SIGLEC9, Sialic acid-binding Ig-like lectin 9 in Homo sapiens [Q9Y336]

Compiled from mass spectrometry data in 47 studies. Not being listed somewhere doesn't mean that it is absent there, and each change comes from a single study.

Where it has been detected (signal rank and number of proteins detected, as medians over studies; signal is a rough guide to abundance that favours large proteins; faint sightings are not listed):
* bronchoalveolar lavage fluid [no. 1600 of 4600 (1 study)]
* blood neutrophils [no. 1500 of 3900 (6 studies, 900 to 1800)]
* macrophages [no. 1500 of 3900 (1 study)]
* monocytes [no. 1400 of 2900 (4 studies, 600 to 1600)]
* neutrophils [no. 1500 of 3200 (3 studies, 1400 to 2600)]
* monocytes (Homo sapiens with Zika virus) [no. 1500 of 2800 (1 study)]
* monocyte-derived macrophages [no. 2200 of 5700 (6 studies, 1600 to 3000)]
* microglia [no. 2500 of 7200 (1 study)]
* monocyte-derived mature dendritic cells [no. 2000 of 3900 (1 study)]
* monocyte-derived mature dendritic cells (Homo sapiens with Human alphaherpesvirus 1) [no. 2200 of 3900 (1 study)]
* low-density neutrophils [no. 2000 of 3200 (1 study)]
* circulating osteoprogenitor cells [no. 2000 of 2900 (1 study)]
* intermediate monocytes [no. 2400 of 4100 (1 study)]
* monocyte-derived mature dendritic cells (Homo sapiens with Human alphaherpesvirus 2) [no. 2300 of 3900 (1 study)]
* peripheral blood AML blasts [no. 2800 of 5500 (1 study)]
* mature monocyte-derived dendritic cells (Homo sapiens with human herpesvirus 2) [no. 2400 of 3800 (1 study)]
* peripheral blood leukemia cells [no. 3100 of 5500 (1 study)]
* AML blasts [no. 3100 of 5000 (1 study)]
* iPSC-derived microglia [no. 3200 of 5000 (2 studies, 2100 to 4300)]
* peripheral blood mononuclear cells [no. 4000 of 6300 (3 studies, 2700 to 4300)]
* AML cells [no. 4100 of 6000 (1 study)]
* CD34+ hematopoietic stem/progenitor cells [no. 4500 of 7000 (1 study)]
* iPSC-derived macrophages [no. 5100 of 9100 (1 study)]
* mobilized peripheral blood CD34+ cells [no. 5100 of 8300 (1 study)]

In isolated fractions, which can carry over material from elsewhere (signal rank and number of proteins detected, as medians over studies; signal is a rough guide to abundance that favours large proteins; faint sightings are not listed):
* monocytes, cell surface [no. 44 of 500 (1 study)]
* CD14+ monocytes, cell surface [no. 71 of 500 (1 study)]

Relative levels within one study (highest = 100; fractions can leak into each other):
* Kupffer cells 100
* BV-173 cells cell surface 100, SEM cells cell surface 28

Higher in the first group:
* 7 days storage vs immediate processing, citrate tube, in large extracellular vesicles isolated from blood plasma of healthy adults: quantified only in Citrate 7 d (n=3)
* periprosthetic joint infection vs non-infectious arthroplasty failure, in sonicate fluid from arthroplasty components removed at revision surgery from people: 1.5× (n=24)
* prostratin vs untreated, in human U1 promonocytic cells latently infected with HIV-1: 3.2× (n=3)
* DON vs untreated, in human U1 promonocytic cells latently infected with HIV-1: 1.6× (n=3)
* DON plus prostratin vs untreated, in human U1 promonocytic cells latently infected with HIV-1: 2× (n=3)

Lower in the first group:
* IFNγ plus LPS (48 h) vs untreated, in macrophages differentiated from human induced pluripotent stem cells: 1.6× (n=3)
* M1 macrophages vs monocytes, in monocyte-derived myeloid cells from healthy human blood donors vs monocytes from healthy human blood donors: 2.7× (n=3)
* PAR2 agonist AC 264613 (100 µM, 3 h) vs untreated, in neutrophil extracellular traps released by human blood neutrophils: 4.3× (n=3)
* MVA infection (12 h) vs mock-infected (12 h), in PMA-differentiated human THP-1 macrophages: 1.3× (n=2)
* heat-inactivated MVA (12 h) vs mock-infected (12 h), in PMA-differentiated human THP-1 macrophages: 1.6× (n=2)

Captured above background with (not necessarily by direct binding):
* StcE E447D pull-down vs unenriched lysate, in StcE E447D mucin pull-downs from human Capan-2 pancreatic cancer cell lysate vs human Capan-2 pancreatic cancer cell lysate: 2300× (n=3)

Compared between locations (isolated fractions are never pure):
* low-density vs normal-density neutrophils, both from G-CSF-treated donors, in Homo sapiens: 3.7× lower (n=6)
* monocytes vs CD8+ T cells, in Homo sapiens: quantified only in Monocytes (n=4)

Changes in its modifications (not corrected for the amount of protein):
* Y456 phosphorylation (Q9Y336): SCF (8 min) vs untreated, in human skin-derived mast cells cultured from skin: 2.7× higher (n=3)
* Y456 phosphorylation (Q9Y336): SCF (30 min) vs untreated, in human skin-derived mast cells cultured from skin: 1.9× higher (n=3)
* Y456 phosphorylation (Q9Y336): SCF (8 min) vs untreated, in human skin-derived mast cells cultured from foreskin tissue: 2.7× higher (n=3)
* Y456 phosphorylation (Q9Y336): SCF (30 min) vs untreated, in human skin-derived mast cells cultured from foreskin tissue: 1.9× higher (n=3)